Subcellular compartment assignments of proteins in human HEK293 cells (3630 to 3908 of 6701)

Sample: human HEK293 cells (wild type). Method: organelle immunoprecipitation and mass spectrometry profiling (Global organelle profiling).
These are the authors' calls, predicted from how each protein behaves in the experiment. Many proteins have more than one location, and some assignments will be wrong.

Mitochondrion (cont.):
MRPL40; MRPL41; MRPL42; MRPL43; MRPL44; MRPL45; MRPL46; MRPL47; MRPL48; MRPL49; MRPL50; MRPL51; MRPL52; MRPL53; MRPL54; MRPL55; MRPL57; MRPL58; MRPL9; MRPS10; MRPS12; MRPS14.
MRPS15; MRPS16; MRPS17; MRPS18A; MRPS18B; MRPS18C; MRPS2; MRPS21; MRPS22; MRPS23; MRPS24; MRPS25; MRPS26; MRPS27; MRPS28; MRPS30; MRPS31; MRPS33; MRPS34; MRPS35; MRPS5; MRPS6.
MRPS7; MRPS9; MRRF; MRS2; MSRB2; MT-ATP8; MT-CO3; MT-ND1; MT-ND2; MTARC1; MTARC2; MTCH1; MTCH2; MTERF1; MTERF3; MTERF4; MTFMT; MTFR1; MTFR1L; MTFR2; MTG1; MTG2.
MTHFD1L; MTHFD2; MTHFS: UniProt's location: cytoplasm; MTIF2; MTIF3; MTO1; MTPAP; MTRF1; MTRF1L; MTX1; MTX2; MTX3; MUL1; MUT; MYO19; NADK2; NARS2; NAXE; ND5; NDUFA10; NDUFA12; NDUFA13.
NDUFA2; NDUFA3; NDUFA4; NDUFA5; NDUFA6; NDUFA7; NDUFA8; NDUFA9; NDUFAB1; NDUFAF1; NDUFAF2; NDUFAF3; NDUFAF4; NDUFAF5; NDUFAF6; NDUFAF7; NDUFB1; NDUFB10; NDUFB11; NDUFB3; NDUFB4; NDUFB5.
NDUFB6; NDUFB7; NDUFB8; NDUFB9; NDUFC1; NDUFC2/NDUFC2-KCTD14; NDUFS1; NDUFS2; NDUFS3; NDUFS4; NDUFS5; NDUFS6; NDUFS7; NDUFS8; NDUFV1; NDUFV2; NDUFV3; NFS1; NFU1; NGRN; NIF3L1: UniProt's location: cytoplasm and nucleus; NIPSNAP1.
NIPSNAP2; NIPSNAP3A: UniProt's location: cytoplasm and cytosol; NIT1; NIT2: UniProt's location: cytoplasm; NLN; NLRX1; NME2: UniProt's location: cytoplasm and cell projection; NME3; NME4; NME6; NNT; NOA1; NOCT; NPEPPS: UniProt's location: cytoplasm and cytosol; NSUN3; NSUN4; NT5C: UniProt's location: cytoplasm; NT5C3A: UniProt's location: cytoplasm and endoplasmic reticulum; NT5DC2: UniProt's location: cytoplasm; NT5DC3; NTPCR; NUBPL.
NUDT19: UniProt's location: peroxisome; NUDT6; NUDT8; NUDT9; OAT; OCIAD1: UniProt's location: endosome; OGDH; OGDHL; OGT; OMA1; OPA1; OSGEPL1; OVCA2; OXA1L; OXCT1; OXLD1; OXNAD1; OXSM; PAM16; PARS2; PC; PCBD2.
PCCA; PCCB; PCK2; PDE12; PDF; PDHA1; PDHB; PDHX; PDK1; PDK2; PDK3; PDP1; PDP2; PDPR; PDSS1; PDSS2; PET117; PGAM5; PGS1; PHB1; PHB2; PISD.
PLGRKT: UniProt's location: cell membrane; PLPBP; PMPCA; PMPCB; PNPO; PNPT1; POLDIP2; POLG; POLG2; POLRMT; PPA2; PPIF; PPOX; PPTC7; PRDX3; PRDX5; PRELID3B; PREPL: UniProt's location: cytoplasm and cytosol; PRORP; PRR11: UniProt's location: cytoplasm and nucleus; PTCD1; PTCD2.
PTCD3; PTGES2: UniProt's location: Golgi and cytoplasm; PTGR3: UniProt's location: peroxisome; PTPMT1; PTRHD1; PTTG1IP: UniProt's location: membrane and cytoplasm; PUS1; PUSL1; PYCR1; PYCR2; Q53FX9 (Small ribosomal subunit protein uS11m); Q59EK6 (Heat shock protein 75 kDa, mitochondrial); Q96DP0 (cDNA FLJ31479 fis, clone NT2NE2001634, moderately similar to NADH-UBIQUINONE OXIDOREDUCTASE 9 KD SUBUNIT); Q9Y3E8 (Glyoxalase domain-containing protein 4); QDPR; QRSL1; QTRT1; QTRT2; RANBP6: UniProt's location: cytoplasm and nucleus; RARS2; RBFA; RCC1L.
RDH13; REXO2; RHOT1; RHOT2; RIDA; RMDN1: UniProt's location: cytoplasm and cytoskeleton; RMDN3; RMND1; ROMO1; RPUSD3; RPUSD4; RSAD1; RTN4IP1; SAMM50; SARM1; SARS2; SCO1; SCO2; SDHA; SDHAF2; SDHAF3; SDHAF4.
SDHB; SDHC; SDR39U1; SELENOO; SERAC1; SFXN1; SFXN2; SFXN3; SFXN4; SFXN5; SHMT2; SIRT3; SIRT5; SLC25A1; SLC25A10.